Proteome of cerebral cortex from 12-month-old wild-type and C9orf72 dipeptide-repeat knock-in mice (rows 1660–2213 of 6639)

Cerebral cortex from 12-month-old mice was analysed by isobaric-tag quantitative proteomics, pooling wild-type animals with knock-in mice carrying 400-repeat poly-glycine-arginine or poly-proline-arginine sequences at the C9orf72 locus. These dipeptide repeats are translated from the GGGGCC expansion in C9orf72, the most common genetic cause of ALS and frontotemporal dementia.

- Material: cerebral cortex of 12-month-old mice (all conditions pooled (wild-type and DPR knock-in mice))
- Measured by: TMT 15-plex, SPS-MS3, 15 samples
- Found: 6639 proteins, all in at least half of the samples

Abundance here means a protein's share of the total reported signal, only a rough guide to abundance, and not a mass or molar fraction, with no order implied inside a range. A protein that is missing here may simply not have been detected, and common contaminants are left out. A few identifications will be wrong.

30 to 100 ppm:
- Abcb8 (Mitochondrial potassium channel ATP-binding subunit)
- Abcd3 (ATP-binding cassette sub-family D member 3)
- Abcf1 (ATP-binding cassette sub-family F member 1)
- Abhd16a (Phosphatidylserine lipase ABHD16A)
- Abhd6 (Monoacylglycerol lipase ABHD6)
- Acot1 (Acyl-coenzyme A thioesterase 1)
- Acot11 (Acyl-coenzyme A thioesterase 11)
- Acox1 (Peroxisomal acyl-coenzyme A oxidase 1)
- Acsl4 (Long-chain-fatty-acid--CoA ligase 4)
- Acss2 (Acetyl-coenzyme A synthetase, cytoplasmic)
- Acy1 (Aminoacylase-1)
- Adam11 (Disintegrin and metalloproteinase domain-containing protein 11)
- Adcy2 (Adenylate cyclase type 2)
- Adgrl3 (Adhesion G protein-coupled receptor L3)
- Adk (Adenosine kinase)
- Adss1 (Adenylosuccinate synthetase isozyme 1)
- Agfg1 (Arf-GAP domain and FG repeat-containing protein 1)
- Ago2 (Protein argonaute-2)
- Agpat3 (1-acyl-sn-glycerol-3-phosphate acyltransferase gamma)
- Aimp1 (Aminoacyl tRNA synthase complex-interacting multifunctional protein 1)
- Alad (Delta-aminolevulinic acid dehydratase)
- Aldh1b1 (Aldehyde dehydrogenase X, mitochondrial)
- Amer2 (APC membrane recruitment protein 2)
- Anln (Anillin)
- Anxa3 (Annexin A3)
- Ap3s2 (AP-3 complex subunit sigma-2)
- Apba1 (Amyloid-beta A4 precursor protein-binding family A member 1)
- Apmap (Adipocyte plasma membrane-associated protein)
- Arcn1 (Coatomer subunit delta)
- Arf5 (ADP-ribosylation factor 5)
- Arf6 (ADP-ribosylation factor 6)
- Arfgap2 (ADP-ribosylation factor GTPase-activating protein 2)
- Arfip2 (Arfaptin-2)
- Arhgap23 (Rho GTPase-activating protein 23)
- Arhgap5 (Rho GTPase-activating protein 5)
- Arl6ip5 (PRA1 family protein 3)
- Armc10 (Armadillo repeat-containing protein 10)
- Armc6 (Armadillo repeat-containing protein 6)
- Armc8 (Armadillo repeat-containing protein 8)
- Arpc5 (Actin-related protein 2/3 complex subunit 5)
- Arpc5l (Actin-related protein 2/3 complex subunit 5-like protein)
- Arsa (Arylsulfatase A)
- Asah1 (Acid ceramidase)
- Asap2 (Arf-GAP with SH3 domain, ANK repeat and PH domain-containing protein 2)
- Atad1 (Outer mitochondrial transmembrane helix translocase)
- Atcay (Caytaxin)
- Atg2b (Autophagy-related protein 2 homolog B)
- Atp13a1 (Endoplasmic reticulum transmembrane helix translocase)
- Atp5me (ATP synthase F(0) complex subunit e, mitochondrial)
- Atp6v0c (V-type proton ATPase 16 kDa proteolipid subunit c)
- Atp9a (Probable phospholipid-transporting ATPase IIA)
- Atpaf1 (ATP synthase mitochondrial F1 complex assembly factor 1)
- Atxn2 (Ataxin-2)
- Atxn2l (Ataxin-2-like protein)
- Bag5 (BAG family molecular chaperone regulator 5)
- Bcas3 (BCAS3 microtubule associated cell migration factor)
- Bcl2l13 (Bcl-2-like protein 13)
- Bcr (Breakpoint cluster region protein)
- Bcs1l (Mitochondrial chaperone BCS1)
- Begain (Brain-enriched guanylate kinase-associated protein)
- Birc6 (Dual E2 ubiquitin-conjugating enzyme/E3 ubiquitin-protein ligase BIRC6)
- Bltp3b (Bridge-like lipid transfer protein family member 3B)
- Brk1 (Protein BRICK1)
- Brsk1 (Serine/threonine-protein kinase BRSK1)
- Ca4 (Carbonic anhydrase 4)
- Cacna1a (Voltage-dependent P/Q-type calcium channel subunit alpha-1A)
- Cacng8 (Voltage-dependent calcium channel gamma-8 subunit)
- Cacybp (Calcyclin-binding protein)
- Cadm4 (Cell adhesion molecule 4)
- Calb2 (Calretinin)
- Cavin1 (Caveolae-associated protein 1)
- Cbr3 (Carbonyl reductase [NADPH] 3)
- Ccdc22 (Coiled-coil domain-containing protein 22)
- Ccdc88a (Girdin)
- Ccsap (Centriole, cilia and spindle-associated protein)
- Cd200 (OX-2 membrane glycoprotein)
- Cd34 (Hematopoietic progenitor cell antigen CD34)
- Cd9 (CD9 antigen)
- Cdc42bpa (Serine/threonine-protein kinase MRCK alpha)
- Cdh11 (Cadherin-11)
- Celf4 (CUGBP Elav-like family member 4)
- Chgb (Secretogranin-1)
- Chl1 (Neural cell adhesion molecule L1-like protein)
- Chm (Rab proteins geranylgeranyltransferase component A 1)
- Chmp1a (Charged multivesicular body protein 1a)
- Ciapin1 (Anamorsin)
- Cluh (Clustered mitochondria protein homolog)
- Clvs1 (Clavesin-1)
- Cntfr (Ciliary neurotrophic factor receptor subunit alpha)
- Cntn4 (Contactin-4)
- Cobl (Protein cordon-bleu)
- Cops8 (COP9 signalosome complex subunit 8)
- Coq9 (Ubiquinone biosynthesis protein COQ9, mitochondrial)
- Coro2a (Coronin-2A)
- Cpeb3 (Cytoplasmic polyadenylation element-binding protein 3)
- Cpne1 (Copine-1)
- Cpsf6 (Cleavage and polyadenylation specificity factor subunit 6)
- Cpt1c (Palmitoyl thioesterase CPT1C)
- Cpt2 (Carnitine O-palmitoyltransferase 2, mitochondrial)
- Crk (Adapter molecule crk)
- Crkl (Crk-like protein)
- Crtc1 (CREB-regulated transcription coactivator 1)
- Cryz (Quinone oxidoreductase)
- Csnk1a1 (Casein kinase I isoform alpha)
- Csnk1e (Casein kinase I isoform epsilon)
- Csnk2a2 (Casein kinase II subunit alpha')
- Csnk2b (Casein kinase II subunit beta)
- Cspg5 (Chondroitin sulfate proteoglycan 5)
- Ctnna1 (Catenin alpha-1)
- Cyb5r1 (NADH-cytochrome b5 reductase 1)
- Cyria (CYFIP-related Rac1 interactor A)
- Cyth2 (Cytohesin-2)
- Daam2 (Disheveled-associated activator of morphogenesis 2)
- Dab2ip (Disabled homolog 2-interacting protein)
- Dag1 (Dystroglycan 1)
- Dagla (Diacylglycerol lipase-alpha)
- Dazap1 (DAZ-associated protein 1)
- Dcps (m7GpppX diphosphatase)
- Ddx17 (Probable ATP-dependent RNA helicase DDX17)
- Ddx19a (ATP-dependent RNA helicase DDX19A)
- Ddx42 (ATP-dependent RNA helicase DDX42)
- Ddx46 (Probable ATP-dependent RNA helicase DDX46)
- Ddx6 (Probable ATP-dependent RNA helicase DDX6)
- Decr1 (2,4-dienoyl-CoA reductase [(3E)-enoyl-CoA-producing], mitochondrial)
- Dgkb (Diacylglycerol kinase beta)
- Dgke (Diacylglycerol kinase epsilon)
- Dgki (Diacylglycerol kinase iota)
- Dhrs1 (Dehydrogenase/reductase SDR family member 1)
- Dip2a (Disco-interacting protein 2 homolog A)
- Dmd (Dystrophin)
- Dmxl1 (DmX-like protein 1)
- Dnaja3 (DnaJ homolog subfamily A member 3, mitochondrial)
- Dnaja4 (DnaJ homolog subfamily A member 4)
- Dnajb6 (DnaJ homolog subfamily B member 6)
- Dnajc11 (DnaJ homolog subfamily C member 11)
- Dnajc7 (DnaJ homolog subfamily C member 7)
- Dnm2 (Dynamin-2)
- Dock4 (Dedicator of cytokinesis protein 4)
- Dpp8 (Dipeptidyl peptidase 8)
- Drg2 (Developmentally-regulated GTP-binding protein 2)
- Dsp (Desmoplakin)
- Dtd1 (D-aminoacyl-tRNA deacylase 1)
- Dtymk (Thymidylate kinase)
- Ech1 (Delta(3,5)-Delta(2,4)-dienoyl-CoA isomerase, mitochondrial)
- Edc4 (Enhancer of mRNA-decapping protein 4)
- Eef1e1 (Eukaryotic translation elongation factor 1 epsilon-1)
- Eftud2 (116 kDa U5 small nuclear ribonucleoprotein component)
- Ehd1 (EH domain-containing protein 1)
- Eif1ax/Eif1a (Eukaryotic translation initiation factor 1A, X-chromosomal)
- Eif3f (Eukaryotic translation initiation factor 3 subunit F)
- Eif3g (Eukaryotic translation initiation factor 3 subunit G)
- Eif3i (Eukaryotic translation initiation factor 3 subunit I)
- Eif3k (Eukaryotic translation initiation factor 3 subunit K)
- Eif4a2 (Eukaryotic initiation factor 4A-II)
- Eif4b (Eukaryotic translation initiation factor 4B)
- Eif4e (Eukaryotic translation initiation factor 4E)
- Eif5 (Eukaryotic translation initiation factor 5)
- Elob (Elongin-B)
- Elp1 (Elongator complex protein 1)
- Eml2 (Echinoderm microtubule-associated protein-like 2)
- Enah (Protein enabled homolog)
- Ephx2 (Bifunctional epoxide hydrolase 2)
- Epn1 (Epsin-1)
- Epn2 (Epsin-2)
- Eps15 (Epidermal growth factor receptor substrate 15)
- Erc1 (ELKS/Rab6-interacting/CAST family member 1)
- Erh (Enhancer of rudimentary homolog)
- Eri3 (ERI1 exoribonuclease 3)
- Esyt2 (Extended synaptotagmin-2)
- Etf1 (Eukaryotic peptide chain release factor subunit 1)
- Exoc3 (Exocyst complex component 3)
- Exoc6b (Exocyst complex component 6B)
- Faah (Fatty-acid amide hydrolase 1)
- Fabp7 (Fatty acid-binding protein, brain)
- Fah (Fumarylacetoacetase)
- Fahd1 (Oxaloacetate tautomerase FAHD1, mitochondrial)
- Fam120c (Constitutive coactivator of PPAR-gamma-like protein 2)
- Fam136a (Protein FAM136A)
- Fam169a (Soluble lamin-associated protein of 75 kDa)
- Fam177a1 (Protein FAM177A1)
- Fam81a (Protein FAM81A)
- Fbxo22 (F-box only protein 22)
- Fdps (Farnesyl pyrophosphate synthase)
- Fga (Fibrinogen alpha chain)
- Fgb (Fibrinogen beta chain)
- Fgg (Fibrinogen gamma chain)
- Fhl2 (Four and a half LIM domains protein 2)
- Fis1 (Mitochondrial fission 1 protein)
- Fkbp15 (FK506-binding protein 15)
- Flad1 (FAD synthase)
- Flii (Protein flightless-1 homolog)
- Fmn2 (Formin-2)
- Fmnl1 (Formin-like protein 1)
- Fnta (Protein farnesyltransferase/geranylgeranyltransferase type-1 subunit alpha)
- Ftl1 (Ferritin light chain 1)
- Fubp1 (Far upstream element-binding protein 1)
- Fxr1 (RNA-binding protein FXR1)
- Gaa (Lysosomal alpha-glucosidase)
- Gabrb1 (Gamma-aminobutyric acid receptor subunit beta-1)
- Gabrb2 (Gamma-aminobutyric acid receptor subunit beta-2)
- Gabrg2 (Gamma-aminobutyric acid receptor subunit gamma-2)
- Gba2 (Non-lysosomal glucosylceramidase)
- Gga1 (ADP-ribosylation factor-binding protein GGA1)
- Ggt7 (Glutathione hydrolase 7)
- Gldc (Glycine dehydrogenase (decarboxylating), mitochondrial)
- Glo1 (Lactoylglutathione lyase)
- Gltp (Glycolipid transfer protein)
- Gnai1 (Guanine nucleotide-binding protein G(i) subunit alpha-1)
- Gng2 (Guanine nucleotide-binding protein G(I)/G(S)/G(O) subunit gamma-2)
- Gng4 (Guanine nucleotide-binding protein G(I)/G(S)/G(O) subunit gamma-4)
- Gnpda1 (Glucosamine-6-phosphate deaminase 1)
- Gpc1 (Glypican-1)
- Gpcpd1 (Glycerophosphocholine phosphodiesterase GPCPD1)
- Gpsm1 (G-protein-signaling modulator 1)
- Grb2 (Growth factor receptor-bound protein 2)
- Gria1 (Glutamate receptor 1)
- Gstk1 (Glutathione S-transferase kappa 1)
- Gstt1 (Glutathione S-transferase theta-1)
- Gstz1 (Maleylacetoacetate isomerase)
- Gtf2i (General transcription factor II-I)
- Gtpbp1 (GTP-binding protein 1)
- Habp4 (Intracellular hyaluronan-binding protein 4)
- Hacd2 (Very-long-chain (3R)-3-hydroxyacyl-CoA dehydratase 2)
- Hapln4 (Hyaluronan and proteoglycan link protein 4)
- Hcfc1 (Host cell factor 1)
- Hcn1 (Potassium/sodium hyperpolarization-activated cyclic nucleotide-gated channel 1)
- Hcn2 (Potassium/sodium hyperpolarization-activated cyclic nucleotide-gated channel 2)
- Hdac2 (Histone deacetylase 2)
- Heatr5b (HEAT repeat-containing protein 5B)
- Hecw2 (E3 ubiquitin-protein ligase HECW2)
- Hexa (Beta-hexosaminidase subunit alpha)
- Hibadh (3-hydroxyisobutyrate dehydrogenase, mitochondrial)
- Hint2 (Adenosine 5'-monophosphoramidase HINT2)
- Hip1 (Huntingtin-interacting protein 1)
- Hmgcl (Hydroxymethylglutaryl-CoA lyase, mitochondrial)
- Hnrnpul1 (Heterogeneous nuclear ribonucleoprotein U-like protein 1)
- Hpcal1 (Hippocalcin-like protein 1)
- Hsdl1 (Inactive hydroxysteroid dehydrogenase-like protein 1)
- Hspg2 (Basement membrane-specific heparan sulfate proteoglycan core protein)
- Hycc2 (Hyccin 2)
- Ica1 (Islet cell autoantigen 1)
- Idi1 (Isopentenyl-diphosphate Delta-isomerase 1)
- Ighm (Immunoglobulin heavy constant mu)
- Impact (Protein IMPACT)
- Impdh2 (Inosine-5'-monophosphate dehydrogenase 2)
- Inf2 (Inverted formin-2)
- Inpp5a (Inositol polyphosphate-5-phosphatase A)
- Ipo9 (Importin-9)
- Iqgap2 (Ras GTPase-activating-like protein IQGAP2)
- Iqsec3 (IQ motif and SEC7 domain-containing protein 3)
- Isca2 (Iron-sulfur cluster assembly 2 homolog, mitochondrial)
- Iscu (Iron-sulfur cluster assembly enzyme ISCU)
- Itgb1 (Integrin beta-1)
- Itgb8 (Integrin beta-8)
- Kcnd2 (A-type voltage-gated potassium channel KCND2)
- Khdrbs1 (KH domain-containing, RNA-binding, signal transduction-associated protein 1)
- Kiaa1549 (UPF0606 protein KIAA1549)
- Kif3b (Kinesin-like protein KIF3B)
- Kif5a (Kinesin heavy chain isoform 5A)
- Klc2 (Kinesin light chain 2)
- Larp1 (La-related protein 1)
- Lgi2 (Leucine-rich repeat LGI family member 2)
- Lgi3 (Leucine-rich repeat LGI family member 3)
- Llgl1 (Lethal(2) giant larvae protein homolog 1)
- Lnpk (Endoplasmic reticulum junction formation protein lunapark)
- Lrrc47 (Leucine-rich repeat-containing protein 47)
- Lrrc4b (Leucine-rich repeat-containing protein 4B)
- Lrrc59 (Leucine-rich repeat-containing protein 59)
- Lrrc8a (Volume-regulated anion channel subunit LRRC8A)
- Lxn (Latexin)
- Ly6h (Lymphocyte antigen 6H)
- Magi1 (Membrane-associated guanylate kinase, WW and PDZ domain-containing protein 1)
- Man2c1 (Alpha-mannosidase 2C1)
- Manf (Mesencephalic astrocyte-derived neurotrophic factor)
- Mark3 (MAP/microtubule affinity-regulating kinase 3)
- Mark4 (MAP/microtubule affinity-regulating kinase 4)
- Mast1 (Microtubule-associated serine/threonine-protein kinase 1)
- Mat2a (S-adenosylmethionine synthase isoform type-2)
- Mat2b (Methionine adenosyltransferase 2 subunit beta)
- Mblac2 (Acyl-coenzyme A thioesterase MBLAC2)
- Mccc2 (Methylcrotonoyl-CoA carboxylase beta chain, mitochondrial)
- Mcts1 (Malignant T-cell-amplified sequence 1)
- Me2 (NAD-dependent malic enzyme, mitochondrial)
- Metap2 (Methionine aminopeptidase 2)
- Mgst3 (Glutathione S-transferase 3, mitochondrial)
- Micu3 (Calcium uptake protein 3, mitochondrial)
- Mlec (Malectin)
- Mon2 (Protein MON2 homolog)
- Mpi (Mannose-6-phosphate isomerase)
- Mprip (Myosin phosphatase Rho-interacting protein)
- Mrpl9 (Large ribosomal subunit protein bL9m)
- Msra (Mitochondrial peptide methionine sulfoxide reductase)
- Mt1 (Metallothionein-1)
- Mt3 (Metallothionein-3)
- Mta2 (Metastasis-associated protein MTA2)
- Mtcl1 (Microtubule cross-linking factor 1)
- Mtfr1l (Mitochondrial fission regulator 1-like)
- Mtmr7 (Phosphatidylinositol-3-phosphate phosphatase MTMR7)
- Mug1/Mug2 (Murinoglobulin-1)
- Myadm (Myeloid-associated differentiation marker)
- Mydgf (Myeloid-derived growth factor)
- Naa15 (N-alpha-acetyltransferase 15, NatA auxiliary subunit)
- Naa30 (N-alpha-acetyltransferase 30)
- Nadk2 (NAD kinase 2, mitochondrial)
- Nans (N-acetylneuraminate-9-phosphate synthase)
- Naxd (ATP-dependent (S)-NAD(P)H-hydrate dehydratase)
- Nck2 (Cytoplasmic protein NCK2)
- Ndrg1 (Protein NDRG1)
- Ndrg4 (Protein NDRG4)
- Ndufb1 (NADH dehydrogenase [ubiquinone] 1 beta subcomplex subunit 1)
- Ndufb3 (NADH dehydrogenase [ubiquinone] 1 beta subcomplex subunit 3)
- Ndufb8 (NADH dehydrogenase [ubiquinone] 1 beta subcomplex subunit 8, mitochondrial)
- Ndufb9 (NADH dehydrogenase [ubiquinone] 1 beta subcomplex subunit 9)
- Ndufs5 (NADH dehydrogenase [ubiquinone] iron-sulfur protein 5)
- Ndufv3 (NADH dehydrogenase [ubiquinone] flavoprotein 3, mitochondrial)
- Necab1 (N-terminal EF-hand calcium-binding protein 1)
- Nectin1 (Nectin-1)
- Nedd4 (E3 ubiquitin-protein ligase NEDD4)
- Nisch (Nischarin)
- Nit1 (Deaminated glutathione amidase)
- Nit2 (Omega-amidase NIT2)
- Nlgn2 (Neuroligin-2)
- Nlgn3 (Neuroligin-3)
- Nln (Neurolysin, mitochondrial)
- Nmral1 (NmrA-like family domain-containing protein 1)
- Nnt (NAD(P) transhydrogenase, mitochondrial)
- Nop56 (Nucleolar protein 56)
- Nop58 (Nucleolar protein 58)
- Nos1 (Nitric oxide synthase 1)
- Nptxr (Neuronal pentraxin receptor)
- Nrxn2 (Neurexin-2)
- Nub1 (NEDD8 ultimate buster 1)
- Nudcd3 (NudC domain-containing protein 3)
- Nudt2 (Bis(5'-nucleosyl)-tetraphosphatase [asymmetrical])
- Nudt21 (Cleavage and polyadenylation specificity factor subunit 5)
- Numbl (Numb-like protein)
- Nup93 (Nuclear pore complex protein Nup93)
- Nup98 (Nuclear pore complex protein Nup98-Nup96)
- Nwd2 (NACHT and WD repeat domain-containing protein 2)
- Ocrl (Inositol polyphosphate 5-phosphatase OCRL)
- Oplah (5-oxoprolinase)
- Osbpl6 (Oxysterol-binding protein-related protein 6)
- Osbpl8 (Oxysterol-binding protein-related protein 8)
- Oxsr1 (Serine/threonine-protein kinase OSR1)
- Pacsin2 (Protein kinase C and casein kinase substrate in neurons protein 2)
- Pak3 (Serine/threonine-protein kinase PAK 3)
- Pak5 (Serine/threonine-protein kinase PAK 5)
- Pakap (PALM2-AKAP2 fusion protein)
- Pank4 (4'-phosphopantetheine phosphatase)
- Pcp4l1 (Purkinje cell protein 4-like protein 1)
- Pcyt2 (Ethanolamine-phosphate cytidylyltransferase)
- Pdcd6 (Programmed cell death protein 6)
- Pde4a (3',5'-cyclic-AMP phosphodiesterase 4A)
- Pdk3 ([Pyruvate dehydrogenase (acetyl-transferring)] kinase isozyme 3, mitochondrial)
- Pdp1 ([Pyruvate dehydrogenase [acetyl-transferring]]-phosphatase 1, mitochondrial)
- Pdpk1 (3-phosphoinositide-dependent protein kinase 1)
- Pdpr (Pyruvate dehydrogenase phosphatase regulatory subunit, mitochondrial)
- Pds5b (Sister chromatid cohesion protein PDS5 homolog B)
- Pef1 (Peflin)
- Pfdn5 (Prefoldin subunit 5)
- Pgam5 (Serine/threonine-protein phosphatase PGAM5, mitochondrial)
- Pgd (6-phosphogluconate dehydrogenase, decarboxylating)
- Pgls (6-phosphogluconolactonase)
- Picalm (Phosphatidylinositol-binding clathrin assembly protein)
- Pip4k2c (Phosphatidylinositol 5-phosphate 4-kinase type-2 gamma)
- Pitpnc1 (Cytoplasmic phosphatidylinositol transfer protein 1)
- Plcd1 (1-phosphatidylinositol 4,5-bisphosphate phosphodiesterase delta-1)
- Plcg1 (1-phosphatidylinositol 4,5-bisphosphate phosphodiesterase gamma-1)
- Plch2 (1-phosphatidylinositol 4,5-bisphosphate phosphodiesterase eta-2)
- Plcxd3 (PI-PLC X domain-containing protein 3)
- Pld3 (5'-3' exonuclease PLD3)
- Ppif (Peptidyl-prolyl cis-trans isomerase F, mitochondrial)
- Ppm1f (Protein phosphatase 1F)
- Ppp1r1b (Protein phosphatase 1 regulatory subunit 1B)
- Ppp2r5a (Serine/threonine-protein phosphatase 2A 56 kDa regulatory subunit alpha isoform)
- Prc1 (Protein regulator of cytokinesis 1)
- Prkar1b (cAMP-dependent protein kinase type I-beta regulatory subunit)
- Prkcsh (Glucosidase 2 subunit beta)
- Prmt5 (Protein arginine N-methyltransferase 5)
- Prodh (Proline dehydrogenase 1, mitochondrial)
- Prpf6 (Pre-mRNA-processing factor 6)
- Prrc2a (Protein PRRC2A)
- Prrt3 (Proline-rich transmembrane protein 3)
- Prxl2b (Prostamide/prostaglandin F synthase)
- Psd (PH and SEC7 domain-containing protein 1)
- Psmb7 (Proteasome subunit beta type-7)
- Psmd7 (26S proteasome non-ATPase regulatory subunit 7)
- Psmd8 (26S proteasome non-ATPase regulatory subunit 8)
- Psme1 (Proteasome activator complex subunit 1)
- Pspc1 (Paraspeckle component 1)
- Psph (Phosphoserine phosphatase)
- Ptgr2 (Prostaglandin reductase 2)
- Ptpn5 (Tyrosine-protein phosphatase non-receptor type 5)
- Ptpn9 (Tyrosine-protein phosphatase non-receptor type 9)
- Ptpra (Receptor-type tyrosine-protein phosphatase alpha)
- Ptprn2 (Receptor-type tyrosine-protein phosphatase N2)
- Puf60 (Poly(U)-binding-splicing factor PUF60)
- Pum1 (Pumilio homolog 1)
- Pycr2 (Pyrroline-5-carboxylate reductase 2)
- Q91V76 (Ester hydrolase C11orf54 homolog)
- Qars1 (Glutamine--tRNA ligase)
- Rab11fip5 (Rab11 family-interacting protein 5)
- Rab21 (Ras-related protein Rab-21)
- Rab23 (Ras-related protein Rab-23)
- Rab31 (Ras-related protein Rab-31)
- Rab39b (Ras-related protein Rab-39B)
- Rab3b (Ras-related protein Rab-3B)
- Rab5b (Ras-related protein Rab-5B)
- Rab8a (Ras-related protein Rab-8A)
- Ralgapa1 (Ral GTPase-activating protein subunit alpha-1)
- Ralgapb (Ral GTPase-activating protein subunit beta)
- Raly (RNA-binding protein Raly)
- Ranbp3 (Ran-binding protein 3)
- Rap1gap2 (Rap1 GTPase-activating protein 2)
- Rasa3 (Ras GTPase-activating protein 3)
- Rbbp4 (Histone-binding protein RBBP4)
- Rbm14 (RNA-binding protein 14)
- Rbm39 (RNA-binding protein 39)
- Rcc2 (Protein RCC2)
- Reep2 (Receptor expression-enhancing protein 2)
- Reep5 (Receptor expression-enhancing protein 5)
- Rgs14 (Regulator of G-protein signaling 14)
- Rgs7bp (Regulator of G-protein signaling 7-binding protein)
- Rhot1 (Mitochondrial Rho GTPase 1)
- Rmdn3 (Regulator of microtubule dynamics protein 3)
- Robo2 (Roundabout homolog 2)
- Rpl13a (Large ribosomal subunit protein uL13)
- Rpl28 (Large ribosomal subunit protein eL28)
- Rpl37 (Large ribosomal subunit protein eL37)
- Rpl37a (Large ribosomal subunit protein eL43)
- Rplp1 (Large ribosomal subunit protein P1)
- Rps12 (Small ribosomal subunit protein eS12)
- Rps14 (Small ribosomal subunit protein uS11)
- Rps16 (Small ribosomal subunit protein uS9)
- Rps19 (Small ribosomal subunit protein eS19)
- Rps20 (Small ribosomal subunit protein uS10)
- Rps24 (Small ribosomal subunit protein eS24)
- Rptor (Regulatory-associated protein of mTOR)
- Rragc (Ras-related GTP-binding protein C)
- Rsu1 (Ras suppressor protein 1)
- Rtf2 (Replication termination factor 2)
- Sap18 (Histone deacetylase complex subunit SAP18)
- Satb1 (DNA-binding protein SATB1)
- Sbds (Ribosome maturation protein SBDS)
- Scamp5 (Secretory carrier-associated membrane protein 5)
- Scn1a (Sodium channel protein type 1 subunit alpha)
- Scyl2 (SCY1-like protein 2)
- Sdcbp (Syntenin-1)
- Sec23ip (SEC23-interacting protein)
- Sema7a (Semaphorin-7A)
- Sf3a3 (Splicing factor 3A subunit 3)
- Sgta (Small glutamine-rich tetratricopeptide repeat-containing protein alpha)
- Sgtb (Small glutamine-rich tetratricopeptide repeat-containing protein beta)
- Sh3bgrl2 (SH3 domain-binding glutamic acid-rich-like protein 2)
- Sh3d21 (SH3 domain-containing protein 21)
- Sh3gl1 (Endophilin-A2)
- Sh3kbp1 (SH3 domain-containing kinase-binding protein 1)
- Shisa7 (Protein shisa-7)
- Shroom2 (Protein Shroom2)
- Slc25a46 (Mitochondrial outer membrane protein SLC25A46)
- Slc27a1 (Long-chain fatty acid transport protein 1)
- Slc38a3 (Sodium-coupled neutral amino acid transporter 3)
- Slc9a1 (Sodium/hydrogen exchanger 1)
- Smarca2 (SWI/SNF-related matrix-associated actin-dependent regulator of chromatin subfamily A member 2)
- Smarcc2 (SWI/SNF complex subunit SMARCC2)
- Smc3 (Structural maintenance of chromosomes protein 3)
- Snrpb/Snrpn (Small nuclear ribonucleoprotein-associated protein B)
- Snx12 (Sorting nexin-12)
- Snx2 (Sorting nexin-2)
- Sort1 (Sortilin)
- Specc1 (Cytospin-B)
- Srp68 (Signal recognition particle subunit SRP68)
- Srrm2 (Serine/arginine repetitive matrix protein 2)
- Srrt (Serrate RNA effector molecule homolog)
- Srsf1 (Serine/arginine-rich splicing factor 1)
- Srsf7 (Serine/arginine-rich splicing factor 7)
- Stk24 (Serine/threonine-protein kinase 24)
- Stmn2 (Stathmin-2)
- Strn3 (Striatin-3)
- Stt3a (Dolichyl-diphosphooligosaccharide--protein glycosyltransferase subunit STT3A)
- Stub1 (E3 ubiquitin-protein ligase CHIP)
- Stxbp3 (Syntaxin-binding protein 3)
- Stxbp6 (Syntaxin-binding protein 6)
- Sugp2 (SURP and G-patch domain-containing protein 2)
- Syngr3 (Synaptogyrin-3)
- Synpr (Synaptoporin)
- Taco1 (Translational activator of cytochrome c oxidase 1)
- Tagln (Transgelin)
- Tbc1d17 (TBC1 domain family member 17)
- Tbcb (Tubulin-folding cofactor B)
- Tcerg1 (Transcription elongation regulator 1)
- Tecr (Very-long-chain enoyl-CoA reductase)
- Tfam (Transcription factor A, mitochondrial)
- Them6 (Protein THEM6)
- Thnsl1 (Threonine synthase-like 1)
- Thumpd1 (THUMP domain-containing protein 1)
- Timm29 (Mitochondrial import inner membrane translocase subunit Tim29)
- Timm9 (Mitochondrial import inner membrane translocase subunit Tim9)
- Tiprl (TIP41-like protein)
- Tjp2 (Tight junction protein 2)
- Tmem30a (Cell cycle control protein 50A)
- Tmx4 (Thioredoxin-related transmembrane protein 4)
- Tnpo3 (Transportin-3)
- Tom1 (Target of Myb1 membrane trafficking protein)
- Tomm22 (Mitochondrial import receptor subunit TOM22 homolog)
- Tomm40 (Mitochondrial import receptor subunit TOM40 homolog)
- Tpd52l2 (Tumor protein D54)
- Tpp1 (Tripeptidyl-peptidase 1)
- Tprg1l (Tumor protein p63-regulated gene 1-like protein)
- Trappc10 (Trafficking protein particle complex subunit 10)
- Trappc12 (Trafficking protein particle complex subunit 12)
- Trappc2l (Trafficking protein particle complex subunit 2-like protein)
- Trappc9 (Trafficking protein particle complex subunit 9)
- Trim32 (E3 ubiquitin-protein ligase TRIM32)
- Trim46 (Tripartite motif-containing protein 46)
- Trim9 (E3 ubiquitin-protein ligase TRIM9)
- Trnt1 (CCA tRNA nucleotidyltransferase 1, mitochondrial)
- Tsc1 (Hamartin)
- Tsc2 (Tuberin)
- Tsfm (Elongation factor Ts, mitochondrial)
- Tsg101 (Tumor susceptibility gene 101 protein)
- Ttc1 (Tetratricopeptide repeat protein 1)
- Ttll12 (Tubulin--tyrosine ligase-like protein 12)
- Ttyh3 (Protein tweety homolog 3)
- Txn2 (Thioredoxin, mitochondrial)
- Txnrd2 (Thioredoxin reductase 2, mitochondrial)
- Ube2k (Ubiquitin-conjugating enzyme E2 K)
- Ube3c (Ubiquitin-protein ligase E3C)
- Ubxn1 (UBX domain-containing protein 1)
- Usp24 (Ubiquitin carboxyl-terminal hydrolase 24)
- Vac14 (Protein VAC14 homolog)
- Vamp1 (Vesicle-associated membrane protein 1)
- Vcam1 (Vascular cell adhesion protein 1)
- Vgf (Neurosecretory protein VGF)
- Vps11 (Vacuolar protein sorting-associated protein 11 homolog)
- Vps18 (Vacuolar protein sorting-associated protein 18 homolog)
- Vps33a (Vacuolar protein sorting-associated protein 33A)
- Vps33b (Vacuolar protein sorting-associated protein 33B)
- Vps45 (Vacuolar protein sorting-associated protein 45)
- Vps4b (Vacuolar protein sorting-associated protein 4B)
- Vps8 (Vacuolar protein sorting-associated protein 8 homolog)
- Wasf3 (Actin-binding protein WASF3)
- Washc2 (WASH complex subunit 2)
- Washc5 (WASH complex subunit 5)
- Wasl (Actin nucleation-promoting factor WASL)
- Wbp2 (WW domain-binding protein 2)
- Wipf2 (WAS/WASL-interacting protein family member 2)
- Wipf3 (WAS/WASL-interacting protein family member 3)
- Wipi2 (WD repeat domain phosphoinositide-interacting protein 2)
- Wnk1 (Serine/threonine-protein kinase WNK1)
- Zfyve1 (Zinc finger FYVE domain-containing protein 1)
- Zmym3 (Zinc finger MYM-type protein 3)
- Zyx (Zyxin)
- Zzef1 (Zinc finger ZZ-type and EF-hand domain-containing protein 1)